== XP_003130153.1 (fibromodulin) in Sus scrofa ==

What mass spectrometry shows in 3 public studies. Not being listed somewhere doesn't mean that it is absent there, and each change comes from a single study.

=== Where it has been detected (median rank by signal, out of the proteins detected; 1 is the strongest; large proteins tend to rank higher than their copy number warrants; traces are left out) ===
* maxillary alveolar bone	no. 79 of 430 (1 study)
* mandibular alveolar bone	no. 120 of 400 (1 study)
* skeletal muscle (thigh)	no. 360 of 1700 (1 study)
* biceps femoris muscle	no. 270 of 910 (1 study)
* skeletal muscle (upper arm)	no. 380 of 1600 (1 study)
* skeletal muscle	no. 430 of 1800 (2 studies, 420 to 440)